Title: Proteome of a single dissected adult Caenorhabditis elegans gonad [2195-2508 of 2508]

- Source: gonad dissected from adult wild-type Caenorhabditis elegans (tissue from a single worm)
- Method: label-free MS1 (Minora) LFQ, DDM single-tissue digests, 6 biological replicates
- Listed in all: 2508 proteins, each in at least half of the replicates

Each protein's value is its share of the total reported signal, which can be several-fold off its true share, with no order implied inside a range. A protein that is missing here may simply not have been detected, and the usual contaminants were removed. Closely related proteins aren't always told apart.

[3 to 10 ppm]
- abtm-1 ABC Transporter, Mitochondrial
- acl-14 PlsC domain-containing protein
- aman-1 Alpha-mannosidase
- arl-1 ADP-ribosylation factor-like protein 1
- B0035.15 Uncharacterized protein B0035.15
- B0336.13 Transcription initiation factor IIA small chain homolog
- bre-1 GDP-mannose 4,6 dehydratase 1
- C01B4.6 Aldose 1-epimerase
- C10C5.4 N-acyl-aliphatic-L-amino acid amidohydrolase
- C11D2.4 Queuosine salvage protein
- C14H10.3 Pyridoxal-dependent decarboxylase domain-containing protein 1
- C17C3.1 Acyl-coenzyme A thioesterase 8
- C23G10.2 RutC family protein C23G10.2
- C28C12.12 DUF4806 domain-containing protein
- C35D10.1 ER membrane protein complex subunit 7 homolog
- C45G9.5 Uncharacterized protein C45G9.5
- C50F2.4 DUF281 domain-containing protein
- cas-2 C-CAP/cofactor C-like domain-containing protein
- cdk-12 Cyclin-dependent kinase 12
- cdkr-3 CDK5RAP3 protein homolog
- cdr-6 CaDmium Responsive
- ced-10 Ras-related protein ced-10
- CELE_D1054.3 SGS domain-containing protein
- CELE_D2005.7 NAM-associated domain-containing protein
- CELE_F09B9.4 Uncharacterized protein
- CELE_F20D6.11 Rieske domain-containing protein
- CELE_F28D9.4 Transmembrane protein 242
- CELE_F41G3.6 DUF2013 domain-containing protein
- CELE_F53F8.5 SAM domain-containing protein
- CELE_K02F3.9 DUF148 domain-containing protein
- CELE_K07C5.2 Aldo_ket_red domain-containing protein
- CELE_K10C3.5 Tr-type G domain-containing protein
- CELE_M116.5 Calponin homology domain-containing protein
- CELE_R05D11.9 Sphingomyelin phosphodiesterase 4
- CELE_R09F10.8 DOMON domain-containing protein
- CELE_R186.3 Signal recognition particle receptor subunit beta
- CELE_T01C3.2 Transcription and mRNA export factor ENY2
- CELE_T22C1.6 Transport and Golgi organization protein 1 homolog
- CELE_T22F3.2 USP domain-containing protein
- CELE_T24H7.3 DUF727 domain-containing protein
- CELE_Y105E8A.11 BolA-like protein 3
- CELE_Y45F3A.9 rRNA methyltransferase 1, mitochondrial
- CELE_Y45G5AL.1 Late endosomal/lysosomal adaptor and MAPK and MTOR activator 1
- CELE_Y53F4B.14 Protein PET100 homolog, mitochondrial
- CELE_Y55F3BR.6 SHSP domain-containing protein
- CELE_Y62E10A.24 Ribonuclease P protein subunit p20
- CELE_Y71F9AL.12 UAE_UbL domain-containing protein
- CELE_Y71H2AM.20 Serine/threonine-protein phosphatase 2A activator
- CELE_Y71H2B.2 Phosphorylated adapter RNA export protein
- CELE_Y97E10AR.6 BSD domain-containing protein
- CELE_ZK1058.9 Uncharacterized protein
- CELE_ZK632.14 Alba domain-containing protein
- CELE_ZK973.1 S1 motif domain-containing protein
- cpb-3 Cytoplasmic polyadenylation element-binding protein 3
- cpsf-3 Cleavage and Polyadenylation Specificity Factor
- csq-1 Calsequestrin
- ctg-1 Protein ctg-1
- dcn-1 Defective in cullin neddylation protein 1
- ddo-3 D-aspartate oxidase 3
- decr-1.3 Probable 2,4-dienoyl-CoA reductase 3 [(3E)-enoyl-CoA-producing]
- dnj-2 DnaJ homolog dnj-2
- dnj-22 J domain-containing protein
- elpc-3 Elongator complex protein 3
- emc-3 ER membrane protein complex subunit 3
- exc-4 Chloride intracellular channel exc-4
- F12F6.7 Probable DNA polymerase delta small subunit
- F36G3.2 Uncharacterized protein F36G3.2
- F46B6.12 UPF0587 protein F46B6.12
- F58H1.3 Enolase-phosphatase E1
- fgt-1 Facilitated glucose transporter protein 1
- frh-1 Frataxin, mitochondrial
- gck-3 Germinal center kinase 3
- gcsh-1 Glycine cleavage system H protein
- gip-2 Gamma-tubulin interacting protein 2
- gstk-1 Glutathione S-transferase kappa 1
- guk-1 guanylate kinase
- hcp-1 HoloCentric chromosome binding Protein
- hgrs-1 Hepatocyte growth factor-regulated tyrosine kinase substrate
- hpl-2 Chromobox protein homolog hpl-2
- idh-2 Isocitrate dehydrogenase
- ints-11 Integrator complex subunit 11
- kup-1 Protein kup-1
- leo-1 RNA polymerase-associated protein LEO1
- lmtr-2 Ragulator complex protein LAMTOR2 homolog
- map-1 Methionine aminopeptidase
- met-2 Histone-lysine N-methyltransferase met-2
- metr-1 Probable methionine synthase
- mics-1 Mitochondrial scaffolding protein 1
- mre-11 Double-strand break repair protein mre-11
- msa-1 Microfilaria Surface-Associated protein
- mtx-1 Metaxin-1 homolog
- ncl-1 B-box type zinc finger protein ncl-1
- nduo-4 NADH-ubiquinone oxidoreductase chain 4
- npp-27 C3HC-type domain-containing protein
- nrde-1 Dynein regulatory complex subunit 7
- nrf-5 Nose resistant to fluoxetine protein 5
- pars-2 proline--tRNA ligase
- pfs-2 pre-mRNA 3' end processing protein pfs-2
- ppfr-2 Protein Phosphatase Four Regulatory subunit
- pqn-83 CX domain-containing protein
- praf-3 PRA1 family protein
- prpf-4 Serine/threonine-protein kinase PRP4 homolog
- rfp-1 E3 ubiquitin-protein ligase bre-1
- rpoa-12 DNA-directed RNA polymerase subunit
- rsr-2 SRRM2 protein homolog rsr-2
- sig-7 Peptidyl-prolyl cis-trans isomerase sig-7
- smc-6 Structural maintenance of chromosomes protein 6 homolog smc-6
- smu-2 Smu-2 suppressor of mec-8 and unc-52 protein
- sna-1 Small Nuclear RNA (snRNA) Associated protein
- ssl-1 Helicase ssl-1
- syf-2 Pre-mRNA-splicing factor syf-2
- szy-20 Suppressor of zyg-1 protein 20
- tag-225 Putative metalloproteinase inhibitor tag-225
- tmed-1 GOLD domain-containing protein
- tpxl-1 TPX2 (Targeting Protein for Xenopus Klp2)-Like
- tram-1 Translocating chain-associated membrane protein
- ttc-4 Wheel domain-containing protein
- ubh-3 Ubiquitin carboxyl-terminal hydrolase
- ufl-1 E3 UFM1-protein ligase 1 homolog
- usp-48 Ubiquitin carboxyl-terminal hydrolase usp-48
- vars-1 valine--tRNA ligase
- vps-25 Vacuolar protein-sorting-associated protein 25
- vps-26 Vacuolar protein sorting-associated protein 26
- vps-60 Related to yeast Vacuolar Protein Sorting factor
- xpb-1 General transcription and DNA repair factor IIH helicase subunit XPB
- xrn-1 5'-3' exoribonuclease 1
- ZK1320.3 Uncharacterized protein ZK1320.3
- znf-207 BED-type domain-containing protein

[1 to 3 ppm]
- agl-1 Glycogen debranching enzyme
- akt-1 Serine/threonine-protein kinase akt-1
- algn-2 Alpha-1,3/1,6-mannosyltransferase ALG2
- apc-1 Anaphase-promoting complex subunit 1
- apg-1 AP-1 complex subunit gamma
- asfl-1 Probable histone chaperone asf-1-like protein
- asns-2 Asparagine synthetase [glutamine-hydrolyzing]
- atg-4.1 Cysteine protease atg-4.1
- B0228.7 S-methyl-5'-thioadenosine phosphorylase
- BE0003N10.1 polyribonucleotide nucleotidyltransferase
- bpnt-1 3'(2'), 5'-BisPhosphate NucleoTidase 1 homolog
- C06G3.8 OB domain-containing protein
- C08F8.3 Uncharacterized protein
- C18E9.2 Translocation protein SEC62
- C29H12.2 TPT domain-containing protein
- C42C1.8 MFS domain-containing protein
- cec-3 Chromo domain-containing protein cec-3
- ced-4 Cell death protein 4
- cel-1 mRNA-capping enzyme
- CELE_D2030.2 ATP-dependent Clp protease ATP-binding subunit clpX-like, mitochondrial
- CELE_F08F8.9 Uncharacterized protein
- CELE_F32D8.12 FAD-binding PCMH-type domain-containing protein
- CELE_F38B6.4 Trifunctional purine biosynthetic protein adenosine-3
- CELE_F40F8.5 Filaggrin-like
- CELE_F42A10.6 MD-2-related lipid-recognition domain-containing protein
- CELE_F42F12.4 Acireductone dioxygenase
- CELE_F45F2.10 ANK_REP_REGION domain-containing protein
- CELE_F54A3.2 TOG domain-containing protein
- CELE_F59E12.17 Anaphase-promoting complex subunit 13
- CELE_K02B12.7 Arf-GAP domain-containing protein
- CELE_M01G5.1 Casc1_N domain-containing protein
- CELE_R04B5.5 Sorbitol dehydrogenase
- CELE_T09A5.15 Small integral membrane protein 26
- CELE_T13H5.8 Cleft lip and palate transmembrane protein 1-like protein
- CELE_T20D3.6 HIG1 domain-containing protein
- CELE_W09D10.4 Protein phosphatase
- CELE_Y119D3B.21 Protein KRI1 homolog
- CELE_Y17G7B.3 Lactamase_B domain-containing protein
- CELE_Y37E11B.5 tRNA-dihydrouridine(47) synthase
- CELE_Y51H4A.15 Pre-rRNA-processing protein TSR2 homolog
- CELE_Y55F3BR.1 ATP-dependent RNA helicase
- CELE_Y75B8A.14 GPN-loop GTPase 3
- CELE_Y75B8A.25 RanBD1 domain-containing protein
- CELE_ZK228.3 Acetyltransf_18 domain-containing protein
- CELE_ZK228.4 N-acetyltransferase domain-containing protein
- cir-1 CBF1-interacting co-repressor CIR N-terminal domain-containing protein
- cka-1 Choline Kinase A
- ckb-2 Choline kinase B2
- clec-150 C-type lectin domain-containing protein
- coq-6 Ubiquinone biosynthesis monooxygenase COQ6, mitochondrial
- cox-11 Cytochrome OXidase assembly protein
- csnk-1 Casein kinase I gamma
- cth-1 cystathionine gamma-lyase
- cutc-1 Copper homeostasis protein cutC homolog
- cyl-1 Cyclin L homolog cyl-1
- D1044.1 Uncharacterized kinase-like protein D1044.1
- dao-3 methenyltetrahydrofolate cyclohydrolase
- dbn-1 DreBriN 1/DreBriN-like (Where Drebrin is from Developmentally REgulated BRaIN protein) family homolog
- dcs-1 m7GpppX diphosphatase
- deb-1 Vinculin
- dhrs-4 Dehydrogenase/reductase SDR family member 4
- dhs-22 DeHydrogenases, Short chain
- dhs-9 DeHydrogenases, Short chain
- E02H1.6 Adenylate kinase isoenzyme 6 homolog
- eif-2Bgamma Translation initiation factor eIF2B subunit gamma
- enu-3.2 ENhancer of Uncoordination
- exl-1 Chloride intracellular channel exl-1
- exo-3 DNA-(apurinic or apyrimidinic site) endonuclease
- F14E5.2 Golgi apparatus protein 1 homolog
- F45G2.10 MIP18 family protein F45G2.10
- fask-1 FASt (FAST) Kinase related
- fbxa-101 FTH domain-containing protein
- fust-1 FUS/TLS RNA binding protein homolog
- gad-1 Gastrulation defective protein 1
- ggtb-1 Probable geranylgeranyl transferase type-2 subunit beta
- gla-3 C3H1-type domain-containing protein
- glod-4 Glyoxalase 1
- gly-3 Polypeptide N-acetylgalactosaminyltransferase 3
- grd-3 Ground-like domain-containing protein
- gsto-1 Glutathione transferase omega-1
- gtf-2h1 General Transcription Factor homolog
- homt-1 Alpha N-terminal protein methyltransferase 1
- hpo-32 Remorin_C domain-containing protein
- hpo-35 PB1 domain-containing protein
- hxk-3 Phosphotransferase
- immp-2 Mitochondrial inner membrane protease subunit 2
- inx-8 Innexin-8
- ipp-5 Probable type I inositol 1,4,5-trisphosphate 5-phosphatase
- jmjd-5 Glucosamine 6-phosphate N-acetyltransferase
- let-504 Nkap_C domain-containing protein
- lgg-1 Protein lgg-1
- lias-1 Lipoyl synthase, mitochondrial
- lin-24 CABIT domain-containing protein
- lin-65 LIN-65L
- lmtr-5 Late endosomal/lysosomal adaptor and MAPK and MTOR activator 5
- lpin-1 LNS2 domain-containing protein
- lsl-1 C2H2-type domain-containing protein
- mage-1 Melanoma-Associated-antiGEn homolog
- metl-17 MEthylTransferase Like
- mfap-1 Microfibrillar-associated protein 1
- mrp-4 Multidrug resistance-associated protein 1
- mrp-7 Multidrug resistance protein mrp-7
- myo-3 Myosin-3
- nck-1 NCK (Non-Catalytic region of tyrosine Kinase) adaptor protein family
- ntl-11 CCR4-NOT transcription complex subunit 11
- nuaf-3 NADH dehydrogenase [ubiquinone] 1 alpha subcomplex assembly factor 3
- nxf-2 Nuclear RNA export factor 2
- perm-3 ER membrane protein complex subunit 4
- pho-14 Intestinal acid PHOsphatase
- pid-2 Protein pid-2
- pnc-1 Isochorismatase domain-containing protein
- popl-1 Ribonucleases P/MRP protein subunit popl-1
- popl-5 Ribonuclease P/MRP protein subunit POP5
- pot-2 Protection of telomeres homolog 2
- ppgn-1 AAA domain-containing protein
- ppk-2 PIPK domain-containing protein
- prmt-6 Methyltransf_25 domain-containing protein
- prp-18 Pre-mRNA-splicing factor 18
- pssy-2 Phosphatidylserine synthase
- ptc-1 Protein patched homolog 1
- ptpn-22 Tyrosine-protein phosphatase
- R05D3.9/R05D3.10 Uncharacterized protein R05D3.9
- rap-2 small monomeric GTPase
- rde-4 RNA interference promoting factor
- rga-4 Rho-GAP domain-containing protein
- rhr-1 Ammonium_transp domain-containing protein
- saps-1 Serine/threonine-protein phosphatase 6 regulatory subunit
- sec-31 WD_REPEATS_REGION domain-containing protein
- set-29 SET domain-containing protein
- skr-17 Skp1-related protein
- smk-1 SMK-1 domain-containing protein
- smrd-1 SWI/SNF-related matrix-associated actin-dependent regulator of chromatin subfamily A containing DEAD/H box 1 homolog
- snpc-4 snRNA-activating protein complex subunit 4 homolog
- snx-1 PX domain-containing protein
- tbc-14 Rab-GAP TBC domain-containing protein
- tcab-1 Telomerase CAjal Body protein 1 homolog
- thoc-7 THO Complex (Transcription factor/nuclear export) subunit
- tln-1 Talin
- tmem-120 TMEM (Human TransMEMbrane protein) homolog
- tofu-7 Twenty One u-rna (21U-RNA) biogenesis Fouled Up
- ttr-25 TransThyretin-Related family domain
- ttr-5 Transthyretin-like protein 5
- twf-2 TWinFilin actin binding protein homolog
- uba-2 SUMO-activating enzyme subunit uba-2
- ubr-1 E3 ubiquitin-protein ligase ubr-1
- ufbp-1 DDRGK domain-containing protein 1
- ulp-1 Sentrin-specific protease
- unc-112 Protein unc-112
- unc-45 UNC-45
- usip-1 U6 snRNA-specific terminal uridylyltransferase
- uso-1 USO1 (Yeast transport protein) homolog
- vab-10 GAR domain-containing protein
- vps-28 Vacuolar protein sorting-associated protein 28 homolog
- vps-29 Vacuolar protein sorting-associated protein 29
- wrk-1 Wrapper/Rega-1/Klingon homolog
- xnd-1 X chromosome NonDisjunction factor
- xpc-1 XPC (Xeroderma Pigmentosum group C) DNA repair gene homolog
- Y17G7B.18 Probable RNA methyltransferase Y17G7B.18
- Y39A1A.21 ATP synthase subunit C lysine N-methyltransferase
- Y75B8A.31 FAM172 family protein homolog Y75B8A.31
- yars-2 Tyrosine--tRNA ligase
- ZC412.3 Uncharacterized protein ZC412.3
- znfx-1 NFX1-type zinc finger-containing protein 1 homolog

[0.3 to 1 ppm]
- ced-7 ABC transporter ced-7
- CELE_H21P03.2 Non-structural maintenance of chromosomes element 4
- CELE_K07A12.1 Nulp1-pending protein
- CELE_Y69A2AR.1 Brix domain-containing protein
- coh-3 Rad21_Rec8 domain-containing protein
- dig-1 Mesocentin
- ints-5 INTegrator complex Subunit homolog
- lin-35 Retinoblastoma-like protein homolog lin-35
- mig-22 Chondroitin sulfate synthase mig-22
- mog-7 GCFC domain-containing protein
- natc-1 Protein MAK10 homolog
- par-1 Serine/threonine-protein kinase par-1
- pat-6 Paralyzed arrest at two-fold protein 6
- pfkb-1.2 6-phosphofructo-2-kinase/fructose-2,6-bisphosphatase
- pri-2 DNA primase large subunit
- prp-39 Yeast PRP (Splicing factor) related
- rcs-1 RING-type domain-containing protein
- ssup-72 RNA polymerase II subunit A C-terminal domain phosphatase ssup-72
- tag-18 Uncharacterized protein
- teg-1 Tumorous Enhancer of Glp-1(Gf)
- trd-1 Tetratricopeptide repeat-containing protein trd-1
- trxr-1 Thioredoxin reductase 1
- ZK643.5 Uncharacterized protein ZK643.5